**Proteins near the ER adaptor VAP in Plasmodium falciparum blood-stage parasites, by rapalog-induced proximity biotinylation**

VAP is an ER membrane protein that, in other organisms, binds FFAT motifs and so recruits lipid transfer proteins and other partners to contacts between the ER and other organelles. Parasites carrying an FKBP-tagged copy of the endogenous VAP also expressed the biotin ligase miniTurbo fused to FRB. Rapalog joins FKBP to FRB, bringing the ligase to VAP. Without rapalog the ligase stays free in the cytosol. After a short pulse of biotin, labelled proteins were captured on streptavidin, so the comparison shows what is enriched near VAP over background labelling.

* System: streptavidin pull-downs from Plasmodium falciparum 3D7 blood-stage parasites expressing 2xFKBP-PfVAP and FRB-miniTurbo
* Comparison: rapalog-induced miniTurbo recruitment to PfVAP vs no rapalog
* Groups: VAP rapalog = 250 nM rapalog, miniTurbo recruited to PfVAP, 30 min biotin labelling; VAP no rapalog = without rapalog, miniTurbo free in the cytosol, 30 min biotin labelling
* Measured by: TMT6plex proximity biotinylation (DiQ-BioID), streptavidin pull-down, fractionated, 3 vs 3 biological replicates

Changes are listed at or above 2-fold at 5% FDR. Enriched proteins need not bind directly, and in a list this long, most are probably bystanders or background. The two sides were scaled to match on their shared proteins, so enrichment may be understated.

Of 2635 proteins tested, 180 were enriched.

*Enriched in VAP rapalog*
* PF3D7_1211200 – Uncharacterized protein; 11×, 3/3 agree
* PF3D7_0930500 – diacylglycerol kinase (ATP); 10×, 3/3 agree
* PF3D7_1131800 – Oxysterol-binding protein, putative; 9.7×, 3/3 agree
* PF3D7_0604100 – AP2 domain transcription factor; 7.7×, 3/3 agree
* PF3D7_1439800 – Vesicle-associated membrane protein, putative; 7.7×, 3/3 agree
* PF3D7_1000100 – Erythrocyte membrane protein 1, PfEMP1; 7.2×, 3/3 agree
* PF3D7_1209300 – Telomere repeat-binding zinc finger protein; 7.1×, 3/3 agree
* PF3D7_0212500 – Uncharacterized protein; 6.7×, 3/3 agree
* PF3D7_1414500 – Atypical protein kinase, ABC-1 family, putative; 6.4×, 3/3 agree
* PF3D7_0903100 – Protein RER1; 6.4×, 3/3 agree
* SEY1 – Protein SEY1 homolog; 6.4×, 3/3 agree
* PF3D7_1316600 – choline-phosphate cytidylyltransferase; 6.4×, 3/3 agree
* PF3D7_1458500 – Spindle assembly abnormal protein 4, putative; 6.3×, 3/3 agree
* PF3D7_0308300 – Uncharacterized protein; 6×, 3/3 agree
* PF3D7_1341600 – Mannosyltransferase; 5.9×, 3/3 agree
* PF3D7_1364200 – Nucleoporin NUP205, putative; 5.9×, 3/3 agree
* PF3D7_1250800 – DNA repair protein rhp16, putative; 5.8×, 3/3 agree
* PF3D7_1461100 – Uncharacterized protein; 5.7×, 3/3 agree
* PF3D7_1328300 – Uncharacterized protein; 5.6×, 3/3 agree
* PF3D7_0715200 – Uncharacterized protein; 5.6×, 3/3 agree
* PF3D7_1223200 – Nucleus export protein BRR6, putative; 5.5×, 3/3 agree
* PF3D7_1241900 – Tetratricopeptide repeat protein, putative; 5.4×, 3/3 agree
* PF3D7_0821000 – Dynamin N-terminal domain-containing protein; 5.3×, 3/3 agree
* PF3D7_0316700 – Protein YOP1, putative; 5.2×, 3/3 agree
* PF3D7_0903500 – Nucleoporin NUP138, putative; 5.2×, 3/3 agree
* PF3D7_1462300 – GTP-binding protein, putative; 5.1×, 3/3 agree
* PF3D7_1123300 – RING zinc finger protein, putative; 4.9×, 3/3 agree
* PF3D7_1104100 – Syntaxin, Qa-SNARE family; 4.9×, 3/3 agree
* PF3D7_1415600 – CCAAT-box DNA binding protein subunit B; 4.9×, 3/3 agree
* PF3D7_0820200 – CDP-diacylglycerol--glycerol-3-phosphate 3-phosphatidyltransferase; 4.8×, 3/3 agree
* PF3D7_0924000 – Patatin-like phospholipase, putative; 4.8×, 3/3 agree
* PF3D7_1429600 – Endoplasmic reticulum transmembrane protein; 4.7×, 3/3 agree
* PF3D7_0212400 – MMS19 nucleotide excision repair protein; 4.7×, 3/3 agree
* PF3D7_1311600 – Uncharacterized protein; 4.6×, 3/3 agree
* PF3D7_1336000 – Uncharacterized protein; 4.6×, 3/3 agree
* PF3D7_1329100 – Myosin F, putative; 4.6×, 3/3 agree
* PF3D7_0505700 – Uncharacterized protein; 4.5×, 3/3 agree
* PF3D7_0915400 – Probable ATP-dependent 6-phosphofructokinase; 4.5×, 3/3 agree
* PF3D7_0820300 – Uncharacterized protein; 4.4×, 3/3 agree
* PF3D7_1008500 – Protein GPR89, putative; 4.4×, 3/3 agree
* PF3D7_1409900 – Phosphatidate cytidylyltransferase; 4.4×, 3/3 agree
* PF3D7_0904600 – Ubiquitin specific protease, putative; 4.3×, 3/3 agree
* PF3D7_0905100 – Nucleoporin NUP221, putative; 4.3×, 3/3 agree
* PF3D7_0321100 – Leucine-rich repeat protein; 4.2×, 3/3 agree
* PF3D7_1326500 – Uncharacterized protein; 4.2×, 3/3 agree
* PF3D7_1215100 – SUN domain-containing protein, putative; 4.2×, 3/3 agree
* PF3D7_1351000 – Phosphatidylinositol transfer protein, putative; 4.1×, 3/3 agree
* PF3D7_0710800 – Protein transport protein USE1, putative; 4×, 3/3 agree
* PF3D7_0417400 – Anaphase-promoting complex subunit 1; 4×, 3/3 agree
* PF3D7_0619200 – Uncharacterized protein; 3.9×, 3/3 agree
* PF3D7_1417700 – DEK C-terminal domain-containing protein; 3.9×, 3/3 agree
* PF3D7_1343800 – Chloroquine resistance marker protein; 3.9×, 3/3 agree
* PF3D7_1440500 – Allantoicase, putative; 3.9×, 3/3 agree
* FKBP35 – Peptidyl-prolyl cis-trans isomerase FKBP35; 3.9×, 3/3 agree
* PF3D7_1310500 – ER membrane protein complex subunit 7, putative; 3.8×, 3/3 agree
* PF3D7_1366600 – Signal recognition particle receptor subunit alpha, putative; 3.8×, 3/3 agree
* PF3D7_1010300 – Succinate dehydrogenase subunit 4, putative; 3.8×, 3/3 agree
* PF3D7_1212400 – Tetratricopeptide repeat protein, putative; 3.7×, 3/3 agree
* PF3D7_1122500 – Uncharacterized protein; 3.7×, 3/3 agree
* PF3D7_1428200 – Major facilitator superfamily domain-containing protein, putative; 3.7×, 3/3 agree
* PF3D7_1352800 – Vacuolar fusion protein MON1, putative; 3.7×, 3/3 agree
* PF3D7_1427300 – t-SNARE coiled-coil homology domain-containing protein; 3.6×, 3/3 agree
* PF3D7_0727800 – Cation transporting ATPase, putative; 3.6×, 3/3 agree
* PF3D7_1409600 – Phosphoglycerate mutase; 3.6×, 3/3 agree
* PF3D7_1437000 – N-acetyltransferase, GNAT family, putative; 3.5×, 3/3 agree
* PF3D7_1472100 – Protein YIPF; 3.5×, 3/3 agree
* PF3D7_1248400 – Uncharacterized protein; 3.5×, 3/3 agree
* PF3D7_1036800 – Acetyl-CoA transporter, putative; 3.5×, 3/3 agree
* PF3D7_0618900.2 – Phosphatidylinositol N-acetylglucosaminyltransferase subunit GPI1; 3.5×, 3/3 agree
* PF3D7_0803600.1 – GRAM domain-containing protein; 3.4×, 3/3 agree
* PF3D7_1029400 – LEM3/CDC50 family protein, putative; 3.4×, 3/3 agree
* PF3D7_1315500 – Uncharacterized protein; 3.3×, 3/3 agree
* PF3D7_0314100.1 – Vesicle transport v-SNARE protein, putative; 3.3×, 3/3 agree
* PF3D7_1215400 – Uncharacterized protein; 3.3×, 3/3 agree
* PF3D7_1440000 – Uncharacterized protein; 3.3×, 3/3 agree
* PF3D7_1110100 – C2 domain-containing protein; 3.3×, 3/3 agree
* PF13_0277 – Uncharacterized protein PF13_0277; 3.2×, 3/3 agree
* PF3D7_1422500 – ERAD-associated E3 ubiquitin-protein ligase HRD1; 3.2×, 3/3 agree
* PF3D7_1352400 – Uncharacterized protein; 3.2×, 3/3 agree
* PF3D7_0108700 – Secreted ookinete protein, putative; 3.2×, 3/3 agree
* PF3D7_1328200 – Uncharacterized protein; 3.1×, 3/3 agree
* PF3D7_1210100 – Syntaxin, Qa-SNARE family; 3.1×, 3/3 agree
* PK4 – Eukaryotic translation initiation factor 2-alpha kinase PK4; 3.1×, 3/3 agree
* PF3D7_0215600 – Uncharacterized protein; 3.1×, 3/3 agree
* PF3D7_1435400 – ER membrane protein complex subunit 4; 3×, 3/3 agree
* PF3D7_0820500 – Protein transport protein YIF1, putative; 3×, 3/3 agree
* PF3D7_1322500 – Palmitoyltransferase; 3×, 3/3 agree
* PF3D7_1324300 – Uncharacterized protein; 3×, 3/3 agree
* PF3D7_1239800 – Repetitive organellar protein; 3×, 3/3 agree
* PF3D7_1116400 – Guanine nucleotide-exchange factor SEC12; 3×, 3/3 agree
* PF3D7_0826100 – HECT-like E3 ubiquitin ligase, putative; 3×, 3/3 agree
* PF3D7_1216400 – Uncharacterized protein; 2.9×, 3/3 agree
* PF3D7_1026300 – Uncharacterized protein; 2.9×, 3/3 agree
* PF3D7_1425700 – Uncharacterized protein; 2.9×, 3/3 agree
* PF3D7_0724600 – Protein kinase, putative; 2.9×, 3/3 agree
* PF3D7_1313500 – Uncharacterized protein; 2.9×, 3/3 agree
* PF3D7_1142300 – C2 domain-containing protein; 2.8×, 3/3 agree
* PF3D7_0216600 – MtN3-like protein; 2.8×, 3/3 agree
* PF3D7_1018800 – DUF155 domain-containing protein; 2.8×, 3/3 agree
* PF3D7_0204200 – Plasmodium RESA N-terminal domain-containing protein; 2.8×, 3/3 agree
* PF3D7_0726600 – Uncharacterized protein; 2.8×, 3/3 agree
* PF3D7_0106300 – Calcium-transporting ATPase; 2.8×, 3/3 agree
* PF3D7_0217600 – Uncharacterized protein; 2.8×, 3/3 agree
* PF3D7_1136800 – DnaJ protein, putative; 2.8×, 3/3 agree
* PF3D7_0627300 – RING-type E3 ubiquitin transferase; 2.7×, 3/3 agree
* PF3D7_1136000 – Protein kinase; 2.7×, 3/3 agree
* PF3D7_0209600 – Transporter, putative; 2.7×, 3/3 agree
* PF3D7_1206700 – Eukaryotic translation initiation factor 5, putative; 2.7×, 3/3 agree
* PF3D7_1458300 – Serine aminopeptidase S33 domain-containing protein; 2.7×, 3/3 agree
* PF3D7_0907200 – GTPase-activating protein, putative; 2.7×, 3/3 agree
* PF3D7_1111300 – Protein transport protein BOS1, putative; 2.7×, 3/3 agree
* PF3D7_0314900 – Abscisic acid G-protein coupled receptor-like domain-containing protein; 2.7×, 3/3 agree
* PF3D7_1231400 – Amino acid transporter, putative; 2.7×, 3/3 agree
* PF3D7_1413900 – DnaJ protein, putative; 2.6×, 3/3 agree
* PF3D7_1464500 – Uncharacterized protein; 2.6×, 3/3 agree
* PF3D7_0320100 – Protein transport protein SEC22; 2.6×, 3/3 agree
* PDEalpha – cGMP-specific 3',5'-cyclic phosphodiesterase alpha; 2.6×, 3/3 agree
* GCalpha – Guanylate cyclase alpha; 2.6×, 3/3 agree
* PF3D7_1354200 – Phosphoinositide phosphatase SAC1; 2.6×, 3/3 agree
* PF3D7_1457000 – Signal peptide peptidase; 2.6×, 3/3 agree
* PF3D7_1113800 – Uncharacterized protein; 2.5×, 3/3 agree
* PF3D7_1002900 – Uncharacterized protein; 2.5×, 3/3 agree
* PF3D7_1107900 – Mechanosensitive ion channel protein, putative; 2.5×, 3/3 agree
* PF3D7_1451800 – Sortilin; 2.5×, 3/3 agree
* PF3D7_0323100 – Rab-GAP TBC domain-containing protein; 2.5×, 3/3 agree
* PF3D7_1221900 – Uncharacterized protein; 2.5×, 3/3 agree
* PF3D7_0721500 – Uncharacterized protein; 2.4×, 3/3 agree
* PF3D7_0613600 – Uncharacterized protein; 2.4×, 3/3 agree
* PMII – Plasmepsin II; 2.4×, 3/3 agree
* PF3D7_0212800 – Multidrug efflux pump, putative; 2.4×, 3/3 agree
* PF3D7_1411400 – Plastid replication-repair enzyme; 2.4×, 3/3 agree
* PF3D7_0523900 – MerC domain-containing protein, putative; 2.4×, 3/3 agree
* PF3D7_1326800 – Syntaxin, Qa-SNARE family; 2.4×, 3/3 agree
* PF3D7_1111800 – Peptidyl-prolyl cis-trans isomerase, putative; 2.4×, 3/3 agree
* PF3D7_1369000 – Glycosylphosphatidylinositol anchor attachment 1 protein, putative; 2.3×, 3/3 agree
* PF3D7_0505800 – Small ubiquitin-related modifier; 2.3×, 3/3 agree
* PF3D7_1320500 – SNARE protein, putative; 2.3×, 3/3 agree
* PF3D7_1246800 – Signal recognition particle receptor subunit beta; 2.3×, 3/3 agree
* PF3D7_1432000 – Syntaxin, Qa-SNARE family; 2.3×, 3/3 agree
* PF3D7_1241500 – Uncharacterized protein; 2.3×, 3/3 agree
* PF3D7_1241200 – Uncharacterized protein; 2.3×, 3/3 agree
* PF3D7_0919100 – DnaJ protein, putative; 2.3×, 3/3 agree
* PF3D7_0511200 – Stearoyl-CoA desaturase; 2.3×, 3/3 agree
* pfsec23 – Protein transport protein SEC23; 2.2×, 3/3 agree
* PF3D7_1233900 – Sentrin-specific protease 1; 2.2×, 3/3 agree
* PF3D7_0904900 – Copper-transporting ATPase; 2.2×, 3/3 agree
* PF3D7_1455700 – Asparagine-rich protein; 2.2×, 3/3 agree
* PF3D7_1203400 – Major facilitator superfamily domain-containing protein, putative; 2.2×, 3/3 agree
* PF3D7_1140700 – Chromo domain-containing protein; 2.2×, 3/3 agree
* PF3D7_0934700 – UBX domain-containing protein, putative; 2.2×, 3/3 agree
* PF3D7_1446500 – Nucleoporin NUP313, putative; 2.2×, 3/3 agree
* PF3D7_0609000 – Nucleoporin NUP637, putative; 2.2×, 3/3 agree
* PF3D7_1132400 – Chloroquine resistance transporter; 2.2×, 3/3 agree
* PF3D7_1025600 – Cytochrome c oxidase copper chaperone, putative; 2.2×, 3/3 agree
* PF3D7_0823800 – DnaJ protein, putative; 2.2×, 3/3 agree
* PF3D7_1469100 – SNARE protein; 2.2×, 3/3 agree
* PF3D7_1474000 – Uncharacterized protein; 2.2×, 3/3 agree
* PF3D7_0827800 – SET domain protein, putative; 2.2×, 3/3 agree
* PF3D7_1346400 – VPS13 domain-containing protein, putative; 2.1×, 3/3 agree
* PF3D7_0623800 – Tyrosine kinase-like protein, putative; 2.1×, 3/3 agree
* PF3D7_1146200 – Uncharacterized protein; 2.1×, 3/3 agree
* PF3D7_1030200 – Claudin-like apicomplexan microneme protein, putative; 2.1×, 3/3 agree
* PF3D7_0727100 – Uncharacterized protein; 2.1×, 3/3 agree
* PF3D7_0821400 – Uncharacterized protein; 2.1×, 3/3 agree
* PF3D7_1438100 – Translocation protein SEC62; 2.1×, 3/3 agree
* PF3D7_0321900 – Cyclic amine resistance locus protein; 2.1×, 3/3 agree
* PF3D7_1358700 – YOP1-like protein, putative; 2.1×, 3/3 agree
* PF3D7_1214100 – GPI ethanolamine phosphate transferase 3, putative; 2.1×, 3/3 agree
* PF3D7_1427400.2 – Uncharacterized protein; 2.1×, 3/3 agree
* PF3D7_0910200 – Uncharacterized protein; 2.1×, 3/3 agree
* PF3D7_1238500 – Uncharacterized protein; 2×, 3/3 agree
* PF3D7_1125200 – Ubiquitin-like domain-containing protein; 2×, 3/3 agree
* PF3D7_0809200 – histone acetyltransferase; 2×, 3/3 agree
* PF3D7_0412000 – LITAF-like zinc finger protein, putative; 2×, 3/3 agree
* PF3D7_1316800 – Protein transport protein SEC20, putative; 2×, 3/3 agree
* PF3D7_0924500 – Phosphatase; 2×, 3/3 agree
* PF3D7_1208800 – Zinc finger protein, putative; 2×, 3/3 agree
* PF3D7_0603800 – Centrosomal protein CEP76, putative; 2×, 3/3 agree
* PF3D7_1303200.2 – SNARE protein, putative; 2×, 3/3 agree
* PF3D7_0310900 – Uncharacterized protein; 2×, 3/3 agree

Lipid-handling enzymes and carriers rank high, including an oxysterol-binding protein, a diacylglycerol kinase and choline-phosphate cytidylyltransferase. The ER-shaping proteins SEY1 and YOP1 and the nucleoporins NUP205 and NUP138 also rank high, which fits the continuity of the ER with the nuclear envelope. The values are enrichment in a streptavidin pull-down, not protein amounts.